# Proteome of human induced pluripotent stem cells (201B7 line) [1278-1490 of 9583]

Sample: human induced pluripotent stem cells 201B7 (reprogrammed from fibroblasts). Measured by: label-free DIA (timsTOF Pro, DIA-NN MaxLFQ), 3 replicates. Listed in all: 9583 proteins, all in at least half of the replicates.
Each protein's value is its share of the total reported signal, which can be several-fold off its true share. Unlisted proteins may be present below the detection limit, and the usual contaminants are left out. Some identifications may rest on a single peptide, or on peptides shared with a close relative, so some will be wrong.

Rank	Gene name	Name	Share (%)
1278	RNPS1	RNA-binding protein with serine-rich domain 1	0.017
1279	PFDN4	Prefoldin subunit 4	0.017
1280	CPNE1	Copine-1	0.017
1281	CLPX	ATP-dependent clpX-like chaperone, mitochondrial	0.017
1282	LLGL1	Lethal(2) giant larvae protein homolog 1	0.017
1283	TAX1BP3	Tax1-binding protein 3	0.017
1284	LDAH	Lipid droplet-associated hydrolase	0.017
1285	ATP6V1C1	V-type proton ATPase subunit C 1	0.017
1286	IPO11	Importin-11	0.016
1287	PTTG1IP	Pituitary tumor-transforming gene 1 protein-interacting protein	0.016
1288	ARF6	ADP-ribosylation factor 6	0.016
1289	SH3BGRL	Adapter SH3BGRL	0.016
1290	ZRANB2	Zinc finger Ran-binding domain-containing protein 2	0.016
1291	GANAB	Neutral alpha-glucosidase AB	0.016
1292	UBE2O	(E3-independent) E2 ubiquitin-conjugating enzyme	0.016
1293	HLA-A	HLA class I histocompatibility antigen, A alpha chain	0.016
1294	FAHD2A	Oxaloacetate tautomerase FAHD2A, mitochondrial	0.016
1295	TBL3	Transducin beta-like protein 3	0.016
1296	ISOC1	Isochorismatase domain-containing protein 1	0.016
1297	NDUFS8	NADH dehydrogenase [ubiquinone] iron-sulfur protein 8, mitochondrial	0.016
1298	S100A11	Protein S100-A11	0.016
1299	RBM25	RNA-binding protein 25	0.016
1300	SLC25A24	Mitochondrial adenyl nucleotide antiporter SLC25A24	0.016
1301	NUP50	Nuclear pore complex protein Nup50	0.016
1302	DNAAF5	Dynein axonemal assembly factor 5	0.016
1303	PRP4K	Serine/threonine-protein kinase PRP4 homolog	0.016
1304	MTHFD2	Bifunctional methylenetetrahydrofolate dehydrogenase/cyclohydrolase, mitochondrial	0.016
1305	WDR18	WD repeat-containing protein 18	0.016
1306	NDUFB9	NADH dehydrogenase [ubiquinone] 1 beta subcomplex subunit 9	0.016
1307	WDR75	WD repeat-containing protein 75	0.016
1308	ALDH1B1	Aldehyde dehydrogenase X, mitochondrial	0.016
1309	NUP54	Nucleoporin p54	0.016
1310	PRPF40A	Pre-mRNA-processing factor 40 homolog A	0.016
1311	DBI	Acyl-CoA-binding protein	0.016
1312	MDC1	Mediator of DNA damage checkpoint protein 1	0.016
1313	ECH1	Delta(3,5)-Delta(2,4)-dienoyl-CoA isomerase, mitochondrial	0.016
1314	RBPMS2	RNA-binding protein with multiple splicing 2	0.016
1315	PYGB	Glycogen phosphorylase, brain form	0.016
1316	IMP3	U3 small nucleolar ribonucleoprotein protein IMP3	0.016
1317	ACSL3	Fatty acid CoA ligase Acsl3	0.016
1318	NUP205	Nuclear pore complex protein Nup205	0.016
1319	ZC3H15	Zinc finger CCCH domain-containing protein 15	0.016
1320	SNX6	Sorting nexin-6	0.016
1321	POLR2A	DNA-directed RNA polymerase II subunit RPB1	0.016
1322	SNX12	Sorting nexin-12	0.016
1323	EPPK1	Epiplakin	0.016
1324	FAF1	FAS-associated factor 1	0.016
1325	SEC13	Protein SEC13 homolog	0.016
1326	SUPT4H1	Transcription elongation factor SPT4	0.016
1327	COX6C	Cytochrome c oxidase subunit 6C	0.016
1328	TCEA1	Transcription elongation factor A protein 1	0.016
1329	NOC2L	Nucleolar complex protein 2 homolog	0.016
1330	CCDC47	PAT complex subunit CCDC47	0.016
1331	MTA2	Metastasis-associated protein MTA2	0.016
1332	NUP62	Nuclear pore glycoprotein p62	0.016
1333	DCC	Netrin receptor DCC	0.016
1334	DIABLO	Diablo IAP-binding mitochondrial protein	0.016
1335	RBM15	RNA-binding protein 15	0.016
1336	MLLT11	Protein AF1q	0.016
1337	TONSL	Tonsoku-like protein	0.016
1338	RRP1B	Ribosomal RNA processing protein 1 homolog B	0.016
1339	GATAD2A	Transcriptional repressor p66-alpha	0.016
1340	PLCB3	1-phosphatidylinositol 4,5-bisphosphate phosphodiesterase beta-3	0.016
1341	ASH2L	Set1/Ash2 histone methyltransferase complex subunit ASH2	0.016
1342	NCAPD2	Condensin complex subunit 1	0.016
1343	SMC2	Structural maintenance of chromosomes protein 2	0.016
1344	UTP18	U3 small nucleolar RNA-associated protein 18 homolog	0.016
1345	NAPA	Alpha-soluble NSF attachment protein	0.016
1346	ORC2	Origin recognition complex subunit 2	0.016
1347	SMARCD1	SWI/SNF-related matrix-associated actin-dependent regulator of chromatin subfamily D member 1	0.016
1348	SF3B4	Splicing factor 3B subunit 4	0.016
1349	FLOT1	Flotillin-1	0.016
1350	SYAP1	Synapse-associated protein 1	0.016
1351	NCAPG	Condensin complex subunit 3	0.016
1352	DDAH2	Putative hydrolase DDAH2	0.016
1353	TACC3	Transforming acidic coiled-coil-containing protein 3	0.016
1354	PAWR	PRKC apoptosis WT1 regulator protein	0.016
1355	COPS6	COP9 signalosome complex subunit 6	0.016
1356	SMC4	Structural maintenance of chromosomes protein 4	0.016
1357	MYCBP	c-Myc-binding protein	0.016
1358	RBM3	RNA-binding protein 3	0.016
1359	MTA1	Metastasis-associated protein MTA1	0.015
1360	CEPT1	Choline/ethanolaminephosphotransferase 1	0.015
1361	SCD	Stearoyl-CoA desaturase	0.015
1362	GLMN	Glomulin	0.015
1363	DNAJC11	DnaJ homolog subfamily C member 11	0.015
1364	XPO7	Exportin-7	0.015
1365	RPRD1A	Regulation of nuclear pre-mRNA domain-containing protein 1A	0.015
1366	CLUH	Clustered mitochondria protein homolog	0.015
1367	IDH3A	Isocitrate dehydrogenase [NAD] subunit alpha, mitochondrial	0.015
1368	PDK3	[Pyruvate dehydrogenase (acetyl-transferring)] kinase isozyme 3, mitochondrial	0.015
1369	BAZ1B	Tyrosine-protein kinase BAZ1B	0.015
1370	RASL10B	Ras-like protein family member 10B	0.015
1371	MYADM	Myeloid-associated differentiation marker	0.015
1372	ME2	NAD-dependent malic enzyme, mitochondrial	0.015
1373	TAF15	TATA-binding protein-associated factor 2N	0.015
1374	GPX1	Glutathione peroxidase 1	0.015
1375	GMFB	Glia maturation factor beta	0.015
1376	SLC35G2	Solute carrier family 35 member G2	0.015
1377	SELENOH	Selenoprotein H	0.015
1378	CARM1	Histone-arginine methyltransferase CARM1	0.015
1379	CTNNBL1	Beta-catenin-like protein 1	0.015
1380	EIF2AK4	eIF-2-alpha kinase GCN2	0.015
1381	SDHA	Succinate dehydrogenase [ubiquinone] flavoprotein subunit, mitochondrial	0.015
1382	SPCS3	Signal peptidase complex subunit 3	0.015
1383	UFL1	E3 UFM1-protein ligase 1	0.015
1384	MDK	Midkine	0.015
1385	PPP5C	Serine/threonine-protein phosphatase 5	0.015
1386	GTF2F1	General transcription factor IIF subunit 1	0.015
1387	NDUFS2	NADH dehydrogenase [ubiquinone] iron-sulfur protein 2, mitochondrial	0.015
1388	MRPL17	Large ribosomal subunit protein bL17m	0.015
1389	EXOC4	Exocyst complex component 4	0.015
1390	EXOSC2	Exosome complex component RRP4	0.015
1391	HECTD1	E3 ubiquitin-protein ligase HECTD1	0.015
1392	VBP1	Prefoldin subunit 3	0.015
1393	PRPSAP2	Phosphoribosyl pyrophosphate synthase-associated protein 2	0.015
1394	LAMTOR1	Ragulator complex protein LAMTOR1	0.015
1395	CCDC6	Coiled-coil domain-containing protein 6	0.015
1396	NME2	Nucleoside diphosphate kinase B	0.015
1397	DNPEP	Aspartyl aminopeptidase	0.015
1398	PRPF38A	Pre-mRNA-splicing factor 38A	0.015
1399	IRF2BPL	Probable E3 ubiquitin-protein ligase IRF2BPL	0.015
1400	NRDC	Nardilysin	0.015
1401	RBFOX2	RNA binding protein fox-1 homolog 2	0.015
1402	NT5DC2	5'-nucleotidase domain-containing protein 2	0.015
1403	SNW1	SNW domain-containing protein 1	0.015
1404	AFG3L2	Mitochondrial inner membrane m-AAA protease component AFG3L2	0.015
1405	CTNNB1	Catenin beta-1	0.015
1406	TFRC	Transferrin receptor protein 1	0.015
1407	ACY1	Aminoacylase-1	0.015
1408	CORO1A	Coronin-1A	0.015
1409	MTDH	Protein LYRIC	0.015
1410	BMS1	Ribosome biogenesis protein BMS1 homolog	0.015
1411	POLR2E	DNA-directed RNA polymerases I, II, and III subunit RPABC1	0.015
1412	RRP9	U3 small nucleolar RNA-interacting protein 2	0.015
1413	SYPL1	Synaptophysin-like protein 1	0.015
1414	POLDIP2	Polymerase delta-interacting protein 2	0.015
1415	MAL2	Protein MAL2	0.015
1416	SNX5	Sorting nexin-5	0.015
1417	NAP1L1	Nucleosome assembly protein 1-like 1	0.015
1418	DCTPP1	dCTP pyrophosphatase 1	0.015
1419	SMARCA1	SWI/SNF-related matrix-associated actin-dependent regulator of chromatin subfamily A member 1	0.015
1420	PTCD3	Small ribosomal subunit protein mS39	0.015
1421	TRIM26	Tripartite motif-containing protein 26	0.015
1422	LUC7L3	Luc7-like protein 3	0.015
1423	COX5A	Cytochrome c oxidase subunit 5A, mitochondrial	0.015
1424	CDK9	Cyclin-dependent kinase 9	0.015
1425	TIPRL	TIP41-like protein	0.015
1426	GNB2	Guanine nucleotide-binding protein G(I)/G(S)/G(T) subunit beta-2	0.015
1427	KPNA3	Importin subunit alpha-4	0.015
1428	MRPL11	Large ribosomal subunit protein uL11m	0.015
1429	VPS4B	Vacuolar protein sorting-associated protein 4B	0.015
1430	AASDHPPT	L-aminoadipate-semialdehyde dehydrogenase-phosphopantetheinyl transferase	0.015
1431	R3HDM1	R3H domain-containing protein 1	0.015
1432	ENY2	Transcription and mRNA export factor ENY2	0.015
1433	POTEI	POTE ankyrin domain family member I	0.015
1434	YARS2	Tyrosine--tRNA ligase, mitochondrial	0.015
1435	ASMTL	Probable bifunctional dTTP/UTP pyrophosphatase/methyltransferase protein	0.015
1436	DDX27	Probable ATP-dependent RNA helicase DDX27	0.015
1437	UPF1	Regulator of nonsense transcripts 1	0.015
1438	IRGQ	Immunity-related GTPase family Q protein	0.015
1439	RANBP2	E3 SUMO-protein ligase RanBP2	0.015
1440	MRPL40	Large ribosomal subunit protein mL40	0.015
1441	POLR2H	DNA-directed RNA polymerases I, II, and III subunit RPABC3	0.015
1442	GMPR2	GMP reductase 2	0.015
1443	NUP153	Nuclear pore complex protein Nup153	0.015
1444	CFDP1	Craniofacial development protein 1	0.015
1445	GFPT2	Glutamine--fructose-6-phosphate aminotransferase [isomerizing] 2	0.015
1446	SH3PXD2B	SH3 and PX domain-containing protein 2B	0.014
1447	DYNC1I2	Cytoplasmic dynein 1 intermediate chain 2	0.014
1448	PMM2	Phosphomannomutase 2	0.014
1449	TIA1	Cytotoxic granule associated RNA binding protein TIA1	0.014
1450	EMC3	ER membrane protein complex subunit 3	0.014
1451	NUP37	Nucleoporin Nup37	0.014
1452	PAAF1	Proteasomal ATPase-associated factor 1	0.014
1453	PPP1R12A	Protein phosphatase 1 regulatory subunit 12A	0.014
1454	ERG28	Ergosterol biosynthetic protein 28 homolog	0.014
1455	EBP	3-beta-hydroxysteroid-Delta(8),Delta(7)-isomerase	0.014
1456	BDH2	Dehydrogenase/reductase SDR family member 6	0.014
1457	DRD2	D(2) dopamine receptor	0.014
1458	HDGFL3	Hepatoma-derived growth factor-related protein 3	0.014
1459	IMPA1	Inositol monophosphatase 1	0.014
1460	DDX56	Probable ATP-dependent RNA helicase DDX56	0.014
1461	ATP6V0A1	V-type proton ATPase 116 kDa subunit a 1	0.014
1462	GSS	Glutathione synthetase	0.014
1463	MRPL21	Large ribosomal subunit protein bL21m	0.014
1464	MSH3	DNA mismatch repair protein Msh3	0.014
1465	FLOT2	Flotillin-2	0.014
1466	DDX23	Probable ATP-dependent RNA helicase DDX23	0.014
1467	EIF2B1	Translation initiation factor eIF2B subunit alpha	0.014
1468	SNRPC	U1 small nuclear ribonucleoprotein C	0.014
1469	CUL2	Cullin-2	0.014
1470	ASCC3	Activating signal cointegrator 1 complex subunit 3	0.014
1471	TMOD3	Tropomodulin-3	0.014
1472	PCYOX1	Prenylcysteine oxidase 1	0.014
1473	ATAD3A	ATPase family AAA domain-containing protein 3A	0.014
1474	SNAPIN	SNARE-associated protein Snapin	0.014
1475	RTN4	Reticulon-4	0.014
1476	TBCD	Tubulin-specific chaperone D	0.014
1477	XPOT	Exportin-T	0.014
1478	AARSD1	Alanyl-tRNA editing protein Aarsd1	0.014
1479	NCAPH	Condensin complex subunit 2	0.014
1480	DIMT1	Dimethyladenosine transferase	0.014
1481	RRP1	Ribosomal RNA processing protein 1 homolog A	0.014
1482	MRPS6	Small ribosomal subunit protein bS6m	0.014
1483	ELAC2	Zinc phosphodiesterase ELAC protein 2	0.014
1484	MAD2L1	Mitotic spindle assembly checkpoint protein MAD2A	0.014
1485	AP2S1	AP-2 complex subunit sigma	0.014
1486	PES1	Pescadillo homolog	0.014
1487	GMPPB	Mannose-1-phosphate guanylyltransferase catalytic subunit beta	0.014
1488	RAB35	Ras-related protein Rab-35	0.014
1489	NUDCD1	NudC domain-containing protein 1	0.014
1490	GIGYF2	GRB10-interacting GYF protein 2	0.014